**MSMEG_4261 – Cytochrome bc1 complex cytochrome c subunit in Mycolicibacterium smegmatis**

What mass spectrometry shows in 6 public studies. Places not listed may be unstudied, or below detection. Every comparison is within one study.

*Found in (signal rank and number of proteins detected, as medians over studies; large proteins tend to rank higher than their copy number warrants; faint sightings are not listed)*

  cultured cells [rank 630 of 2700 (6 studies, 220 to 1000)]

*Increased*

  Mycolicibacterium smegmatis mc2155 altRP deletion mutant complemented with altRP in trans cultures vs Mycolicibacterium smegmatis mc2155 altRP operon deletion mutant cultures | altRP complement vs ΔaltRP mutant, both zinc-limited | quantified only in Complement zinc-limited (n=3)

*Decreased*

  Mycolicibacterium smegmatis mc2155 altRP operon deletion mutant cultures vs Mycolicibacterium smegmatis mc2155 wild-type cultures | ΔaltRP mutant vs wild type, both zinc-limited | quantified only in WT zinc-limited (n=3)